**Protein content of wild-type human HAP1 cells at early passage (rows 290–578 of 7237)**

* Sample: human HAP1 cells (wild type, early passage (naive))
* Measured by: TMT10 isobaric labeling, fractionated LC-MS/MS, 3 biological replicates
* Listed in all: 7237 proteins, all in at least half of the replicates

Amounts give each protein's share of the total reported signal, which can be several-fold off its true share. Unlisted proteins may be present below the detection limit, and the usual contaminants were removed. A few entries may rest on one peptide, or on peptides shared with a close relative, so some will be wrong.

* GART (Trifunctional purine biosynthetic protein adenosine-3)	0.058%
* GSPT1 (Eukaryotic peptide chain release factor GTP-binding subunit ERF3A)	0.058%
* GARS1 (Glycine--tRNA ligase)	0.058%
* USO1 (General vesicular transport factor p115)	0.058%
* PSMC5 (26S proteasome regulatory subunit 8)	0.058%
* HCFC1 (Host cell factor 1)	0.058%
* PHGDH (D-3-phosphoglycerate dehydrogenase)	0.058%
* FUBP1 (Far upstream element-binding protein 1)	0.058%
* CDC5L (Cell division cycle 5-like protein)	0.058%
* VPS13C (Intermembrane lipid transfer protein VPS13C)	0.057%
* CALD1 (Caldesmon)	0.057%
* LONP1 (Lon protease homolog, mitochondrial)	0.057%
* RPL12 (Large ribosomal subunit protein uL11)	0.057%
* DDX17 (Probable ATP-dependent RNA helicase DDX17)	0.057%
* RPS18 (Small ribosomal subunit protein uS13)	0.057%
* PUF60 (Poly(U)-binding-splicing factor PUF60)	0.057%
* EIF4A3 (Eukaryotic initiation factor 4A-III)	0.057%
* NOLC1 (Nucleolar and coiled-body phosphoprotein 1)	0.057%
* DARS (Aspartate--tRNA ligase, cytoplasmic)	0.057%
* NARS (Asparagine--tRNA ligase, cytoplasmic)	0.056%
* KIF5B (Kinesin-1 heavy chain)	0.056%
* RPL28 (Large ribosomal subunit protein eL28)	0.056%
* ANXA5 (Annexin A5)	0.056%
* HNRNPL (Heterogeneous nuclear ribonucleoprotein L)	0.056%
* RPL35A (Large ribosomal subunit protein eL33)	0.056%
* UGP2 (UTP--glucose-1-phosphate uridylyltransferase)	0.056%
* FSCN1 (Fascin)	0.056%
* SMARCA5 (SWI/SNF-related matrix-associated actin-dependent regulator of chromatin subfamily A member 5)	0.056%
* PRPF6 (Pre-mRNA-processing factor 6)	0.056%
* ATP1A1 (Sodium/potassium-transporting ATPase subunit alpha-1)	0.056%
* TPI1 (Triosephosphate isomerase)	0.055%
* DHX30 (ATP-dependent RNA helicase DHX30)	0.055%
* ANXA1 (Annexin A1)	0.055%
* HECTD1 (E3 ubiquitin-protein ligase HECTD1)	0.055%
* HK1 (Hexokinase-1)	0.055%
* MAT2A (S-adenosylmethionine synthase isoform type-2)	0.055%
* ARCN1 (Archain 1, isoform CRA_a)	0.055%
* USP14 (Ubiquitin carboxyl-terminal hydrolase 14)	0.055%
* PDCD11 (Protein RRP5 homolog)	0.055%
* EIF3L (Eukaryotic translation initiation factor 3 subunit L)	0.055%
* AGL (Glycogen debranching enzyme)	0.055%
* SF3B3 (Splicing factor 3B subunit 3)	0.055%
* CAP1 (Adenylyl cyclase-associated protein 1)	0.055%
* RRP12 (RRP12-like protein)	0.055%
* NUP214 (Nuclear pore complex protein Nup214)	0.054%
* XRN2 (5'-3' exoribonuclease 2)	0.054%
* RPS16 (Small ribosomal subunit protein uS9)	0.054%
* CFL1 (Cofilin-1)	0.054%
* SEPTIN9 (Septin-9)	0.054%
* EIF3CL (Eukaryotic translation initiation factor 3 subunit C-like protein)	0.054%
* PSMD1 (26S proteasome non-ATPase regulatory subunit 1)	0.054%
* PRPF40A (Pre-mRNA-processing factor 40 homolog A)	0.054%
* POLR2B (DNA-directed RNA polymerase subunit beta)	0.054%
* TJP1 (Tight junction protein 1 (Zona occludens 1), isoform CRA_e)	0.054%
* SRRT (Serrate RNA effector molecule homolog)	0.053%
* QARS1 (Glutamine--tRNA ligase)	0.053%
* SSRP1 (FACT complex subunit SSRP1)	0.053%
* OLA1 (Obg-like ATPase 1)	0.053%
* PGAM1 (Phosphoglycerate mutase 1)	0.053%
* PPA1 (Inorganic pyrophosphatase)	0.053%
* USP7 (Ubiquitin carboxyl-terminal hydrolase 7)	0.053%
* FARSB (Phenylalanine--tRNA ligase beta subunit)	0.053%
* ATP6V1A (V-type proton ATPase catalytic subunit A)	0.053%
* OPA1 (Dynamin-like GTPase OPA1, mitochondrial)	0.053%
* SEC31A (Protein transport protein Sec31A)	0.053%
* SUB1 (Activated RNA polymerase II transcriptional coactivator p15)	0.053%
* PSMC1 (26S proteasome regulatory subunit 4)	0.052%
* RBM10 (RNA-binding protein 10)	0.052%
* PGM2 (Phosphopentomutase)	0.052%
* RPL9 (Large ribosomal subunit protein uL6)	0.052%
* UTP20 (Small subunit processome component 20 homolog)	0.052%
* GTPBP4 (GTP-binding protein 4)	0.052%
* RAB7A (Ras-related protein Rab-7a)	0.052%
* GEMIN5 (Gem-associated protein 5)	0.052%
* RPL19 (Ribosomal protein L19)	0.052%
* HMGB2 (High mobility group protein B2)	0.052%
* RPL7A (Large ribosomal subunit protein eL8)	0.052%
* ACIN1 (Apoptotic chromatin condensation inducer in the nucleus)	0.052%
* UBAP2L (Ubiquitin-associated protein 2-like)	0.052%
* NUP153 (Nuclear pore complex protein Nup153)	0.051%
* RPL17 (60S ribosomal protein L17)	0.051%
* HADHA (Trifunctional enzyme subunit alpha, mitochondrial)	0.051%
* RPL18 (Large ribosomal subunit protein eL18)	0.051%
* EIF4B (Eukaryotic translation initiation factor 4B)	0.051%
* HSPE1 (10 kDa heat shock protein, mitochondrial)	0.051%
* MTHFD1L (MTHFD1L protein)	0.051%
* TOMM70 (Mitochondrial import receptor subunit TOM70)	0.051%
* EIF2S1 (Eukaryotic translation initiation factor 2 subunit 1)	0.051%
* RRM1 (Ribonucleoside-diphosphate reductase large subunit)	0.051%
* KIF1A (Kinesin-like protein KIF1A)	0.051%
* RPS7 (Small ribosomal subunit protein eS7)	0.051%
* SNRNP70 (U1 small nuclear ribonucleoprotein 70 kDa)	0.051%
* EIF2S2 (Eukaryotic translation initiation factor 2 subunit 2)	0.051%
* SACS (Sacsin)	0.051%
* PDS5A (Sister chromatid cohesion protein PDS5 homolog A)	0.051%
* RAN (GTP-binding nuclear protein Ran)	0.051%
* PBRM1 (Protein polybromo-1)	0.05%
* HNRNPD (Heterogeneous nuclear ribonucleoprotein D0)	0.05%
* DDX42 (ATP-dependent RNA helicase DDX42)	0.05%
* RUVBL1 (RuvB-like 1)	0.05%
* HNRNPH3 (Heterogeneous nuclear ribonucleoprotein H3)	0.05%
* NME1 (Nucleoside diphosphate kinase A)	0.05%
* HK2 (Hexokinase-2)	0.05%
* U2SURP (U2 snRNP-associated SURP motif-containing protein)	0.05%
* SNW1 (SNW domain-containing protein 1)	0.05%
* LAP3 (Cytosol aminopeptidase)	0.05%
* AP3B1 (AP-3 complex subunit beta-1)	0.049%
* ATIC (Bifunctional purine biosynthesis protein ATIC)	0.049%
* OAT (Ornithine aminotransferase, mitochondrial)	0.049%
* BCAP31 (B-cell receptor-associated protein 31)	0.049%
* DIS3 (Exosome complex exonuclease RRP44)	0.049%
* BZW2 (Basic leucine zipper and W2 domain-containing protein 2)	0.049%
* EEF1D (Elongation factor 1-delta)	0.049%
* BAZ1A (Bromodomain adjacent to zinc finger domain protein 1A)	0.049%
* PSMC4 (26S proteasome regulatory subunit 6B)	0.049%
* HSD17B4 (Peroxisomal multifunctional enzyme type 2)	0.049%
* DEK (Protein DEK)	0.049%
* HEATR1 (HEAT repeat-containing protein 1)	0.049%
* NSUN2 (RNA cytosine C(5)-methyltransferase NSUN2)	0.049%
* COPB1 (Coatomer subunit beta)	0.049%
* DPYSL5 (Dihydropyrimidinase-related protein 5)	0.048%
* HNRNPA3 (Heterogeneous nuclear ribonucleoprotein A3)	0.048%
* ANXA4 (Annexin A4)	0.048%
* CNN3 (Calponin-3)	0.048%
* PHB1 (Prohibitin 1)	0.048%
* POLD1 (DNA polymerase)	0.048%
* DHX36 (ATP-dependent DNA/RNA helicase DHX36)	0.048%
* TPM1 (Tropomyosin 1 (Alpha), isoform CRA_m)	0.048%
* DIAPH1 (Protein diaphanous homolog 1)	0.048%
* ACAT1 (Acetyl-CoA acetyltransferase, mitochondrial)	0.048%
* MARS1 (Methionine--tRNA ligase, cytoplasmic)	0.048%
* RPS10 (Small ribosomal subunit protein eS10)	0.048%
* CIT (Citron Rho-interacting kinase)	0.048%
* RPL23A (60S ribosomal protein L23a)	0.048%
* YWHAZ (14-3-3 protein zeta/delta)	0.047%
* SYNCRIP (Heterogeneous nuclear ribonucleoprotein Q)	0.047%
* ABCE1 (ATP-binding cassette sub-family E member 1)	0.047%
* ATXN2L (Ataxin-2-like protein)	0.047%
* RPL14 (Large ribosomal subunit protein eL14)	0.047%
* PSMC6 (26S protease regulatory subunit 10B)	0.047%
* PSMD11 (26S proteasome non-ATPase regulatory subunit 11)	0.047%
* RBM39 (RNA-binding protein 39)	0.047%
* DCTN1 (Dynactin subunit 1)	0.047%
* AHSA1 (Activator of 90 kDa heat shock protein ATPase homolog 1)	0.047%
* DKC1 (H/ACA ribonucleoprotein complex subunit DKC1)	0.047%
* PDIA6 (Protein disulfide-isomerase A6)	0.047%
* EPB41L3 (Band 4.1-like protein 3)	0.046%
* IPO5 (Importin-5)	0.046%
* PAICS (Multifunctional protein ADE2)	0.046%
* PSIP1 (PC4 and SFRS1-interacting protein)	0.046%
* MLLT4 (Afadin)	0.046%
* LRRC40 (Leucine-rich repeat-containing protein 40)	0.046%
* ABCF1 (ATP-binding cassette sub-family F member 1)	0.046%
* FKBP3 (Peptidyl-prolyl cis-trans isomerase FKBP3)	0.046%
* AIFM1 (Apoptosis-inducing factor 1, mitochondrial)	0.046%
* SMARCA4 (SWI/SNF-related matrix-associated actin-dependent regulator of chromatin subfamily A member 4)	0.046%
* COPS4 (COP9 signalosome complex subunit 4)	0.046%
* NCAPD2 (Condensin complex subunit 1)	0.046%
* NOP58 (Nucleolar protein 58)	0.046%
* LTA4H (Leukotriene A-4 hydrolase)	0.046%
* KPNA2 (Importin subunit alpha-1)	0.046%
* YLPM1 (YLP motif-containing protein 1)	0.046%
* VRK1 (Serine/threonine-protein kinase VRK1)	0.046%
* NCKAP1 (Nck-associated protein 1)	0.046%
* ALDH18A1 (Delta-1-pyrroline-5-carboxylate synthase)	0.046%
* PDHA1 (Pyruvate dehydrogenase E1 component subunit alpha, somatic form, mitochondrial)	0.046%
* AASS (Alpha-aminoadipic semialdehyde synthase, mitochondrial)	0.046%
* CCAR2 (Cell cycle and apoptosis regulator protein 2)	0.046%
* SPTBN2 (Spectrin beta chain, non-erythrocytic 2)	0.046%
* ILF2 (Interleukin enhancer-binding factor 2)	0.046%
* RPL27 (60S ribosomal protein L27)	0.046%
* IDE (Insulin-degrading enzyme)	0.045%
* NOP56 (Nucleolar protein 56)	0.045%
* IQGAP2 (Ras GTPase-activating-like protein IQGAP2)	0.045%
* CALR (Calreticulin)	0.045%
* SUPT5H (Transcription elongation factor SPT5)	0.045%
* RACK1 (Small ribosomal subunit protein RACK1)	0.045%
* ANP32A (Acidic leucine-rich nuclear phosphoprotein 32 family member A)	0.045%
* VDAC2 (Non-selective voltage-gated ion channel VDAC2)	0.045%
* GOT1 (Aspartate aminotransferase, cytoplasmic)	0.045%
* VDAC1 (Non-selective voltage-gated ion channel VDAC1)	0.045%
* NUP133 (Nuclear pore complex protein Nup133)	0.045%
* SUGP2 (SURP and G-patch domain-containing protein 2)	0.045%
* UMPS (Uridine 5'-monophosphate synthase)	0.045%
* CTNND1 (Catenin delta-1)	0.045%
* RSL1D1 (Ribosomal L1 domain-containing protein 1)	0.045%
* UBA2 (SUMO-activating enzyme subunit 2)	0.045%
* RPS11 (Small ribosomal subunit protein uS17)	0.045%
* RANGAP1 (Ran GTPase-activating protein 1)	0.045%
* EIF2S3 (Eukaryotic translation initiation factor 2 subunit 3)	0.044%
* KIF23 (Kinesin-like protein KIF23)	0.044%
* RPL18A (Large ribosomal subunit protein eL20)	0.044%
* PRDX6 (Peroxiredoxin-6)	0.044%
* UTRN (Utrophin)	0.044%
* MAGED2 (Melanoma-associated antigen D2)	0.044%
* PGM1 (Phosphoglucomutase-1)	0.044%
* BIRC6 (Dual E2 ubiquitin-conjugating enzyme/E3 ubiquitin-protein ligase BIRC6)	0.044%
* CAPN1 (Calpain-1 catalytic subunit)	0.044%
* CARS1 (Cysteine--tRNA ligase, cytoplasmic)	0.043%
* ZC3HAV1 (Zinc finger CCCH-type antiviral protein 1)	0.043%
* EFL1 (Elongation factor-like GTPase 1)	0.043%
* PPP2R1A (Serine/threonine-protein phosphatase 2A 65 kDa regulatory subunit A alpha isoform)	0.043%
* DDX6 (Probable ATP-dependent RNA helicase DDX6)	0.043%
* EIF3G (Eukaryotic translation initiation factor 3 subunit G)	0.043%
* DDX19A (ATP-dependent RNA helicase DDX19A)	0.043%
* IDH3A (Isocitrate dehydrogenase [NAD] subunit alpha, mitochondrial)	0.043%
* PFKP (ATP-dependent 6-phosphofructokinase, platelet type)	0.043%
* SUPT6H (Transcription elongation factor SPT6)	0.043%
* UBR5 (E3 ubiquitin-protein ligase UBR5)	0.043%
* EIF3I (Eukaryotic translation initiation factor 3 subunit I)	0.043%
* CAPRIN1 (Caprin-1)	0.043%
* UBA6 (Ubiquitin-like modifier-activating enzyme 6)	0.043%
* FEN1 (Flap endonuclease 1)	0.043%
* ZNF638 (Zinc finger protein 638)	0.043%
* FBL (rRNA 2'-O-methyltransferase fibrillarin)	0.043%
* TPP2 (Tripeptidyl-peptidase 2)	0.043%
* DDX24 (ATP-dependent RNA helicase DDX24)	0.043%
* POR (NADPH--cytochrome P450 reductase)	0.042%
* ATRX (Transcriptional regulator ATRX)	0.042%
* SMARCA1 (Probable global transcription activator SNF2L1)	0.042%
* RDX (Radixin)	0.042%
* CCAR1 (Cell division cycle and apoptosis regulator protein 1)	0.042%
* EIF5 (Eukaryotic translation initiation factor 5)	0.042%
* NKRF (NF-kappa-B-repressing factor)	0.042%
* FAM50A (Protein FAM50A)	0.042%
* ASNS (Asparagine synthetase [glutamine-hydrolyzing])	0.042%
* NOP2 (28S rRNA (cytosine(4447)-C(5))-methyltransferase)	0.042%
* TXNRD1 (Thioredoxin reductase 1, cytoplasmic)	0.042%
* CEBPZ (CCAAT/enhancer-binding protein zeta)	0.042%
* NES (Nestin)	0.042%
* EPB41 (Protein 4.1)	0.042%
* ACO2 (Aconitate hydratase, mitochondrial)	0.042%
* CACYBP (Calcyclin-binding protein)	0.042%
* YWHAH (14-3-3 protein eta)	0.042%
* RALY (RNA-binding protein Raly)	0.041%
* PSMD6 (26S proteasome non-ATPase regulatory subunit 6)	0.041%
* NUP155 (Nuclear pore complex protein Nup155)	0.041%
* PFN1 (Profilin-1)	0.041%
* CS (Citrate synthase)	0.041%
* RPS13 (Small ribosomal subunit protein uS15)	0.041%
* TRIM25 (E3 ubiquitin/ISG15 ligase TRIM25)	0.041%
* PPM1G (Protein phosphatase 1G)	0.041%
* HMGCS1 (Hydroxymethylglutaryl-CoA synthase, cytoplasmic)	0.041%
* FUBP3 (Far upstream element-binding protein 3)	0.041%
* HNRNPDL (Heterogeneous nuclear ribonucleoprotein D-like)	0.041%
* RPSA (40S ribosomal protein SA)	0.041%
* ZFR (Zinc finger RNA-binding protein)	0.041%
* BOP1 (Ribosome biogenesis protein BOP1)	0.041%
* PPP5C (Serine/threonine-protein phosphatase)	0.041%
* BUB3 (Mitotic checkpoint protein BUB3)	0.041%
* STRAP (Serine-threonine kinase receptor-associated protein)	0.041%
* AHCTF1 (Protein ELYS)	0.041%
* AK2 (Adenylate kinase 2, mitochondrial)	0.041%
* G3BP1 (Ras GTPase-activating protein-binding protein 1)	0.041%
* HNRNPH1 (Heterogeneous nuclear ribonucleoprotein H)	0.041%
* GTF3C1 (General transcription factor 3C polypeptide 1)	0.04%
* EIF3D (Eukaryotic translation initiation factor 3 subunit D)	0.04%
* GOLGA4 (Golgin subfamily A member 4)	0.04%
* RPS20 (Small ribosomal subunit protein uS10)	0.04%
* TPM3 (Tropomyosin alpha-3 chain)	0.04%
* PITRM1 (Presequence protease, mitochondrial)	0.04%
* MTDH (Protein LYRIC)	0.04%
* MYO6 (Unconventional myosin-VI)	0.04%
* EBNA1BP2 (EBNA1 binding protein 2, isoform CRA_d)	0.04%
* ALYREF (THO complex subunit 4)	0.04%
* LMAN1 (Protein ERGIC-53)	0.04%
* RBBP6 (E3 ubiquitin-protein ligase RBBP6)	0.04%
* RPL37 (Large ribosomal subunit protein eL37)	0.04%
* IARS2 (Isoleucine--tRNA ligase, mitochondrial)	0.04%
* IDH1 (Isocitrate dehydrogenase [NADP] cytoplasmic)	0.04%
* ESYT1 (Extended synaptotagmin-1)	0.04%
* SUCLG2 (Succinate--CoA ligase [GDP-forming] subunit beta, mitochondrial)	0.04%
* SART3 (Spliceosome associated factor 3, U4/U6 recycling protein)	0.039%
* BPTF (Nucleosome-remodeling factor subunit BPTF)	0.039%
* RPL36 (Large ribosomal subunit protein eL36)	0.039%
* ABCF2 (ATP-binding cassette sub-family F member 2)	0.039%
* LIMA1 (LIM domain and actin-binding protein 1)	0.039%
* SRSF7 (Serine/arginine-rich-splicing factor 7)	0.039%
* ERCC6L (DNA excision repair protein ERCC-6-like)	0.039%
* COX4I1 (Cytochrome c oxidase subunit 4 isoform 1, mitochondrial)	0.039%
* DDX54 (ATP-dependent RNA helicase DDX54)	0.039%
* SUGT1 (Protein SGT1 homolog)	0.039%
* EEF1A2 (Elongation factor 1-alpha 2)	0.039%
* PLCG1 (1-phosphatidylinositol 4,5-bisphosphate phosphodiesterase gamma-1)	0.039%
* TP53BP1 (TP53-binding protein 1)	0.039%
* DDX50 (ATP-dependent RNA helicase DDX50)	0.039%
* AIMP1 (Aminoacyl tRNA synthase complex-interacting multifunctional protein 1)	0.039%
* RPS17 (40S ribosomal protein S17)	0.039%
* ATXN10 (Ataxin-10)	0.039%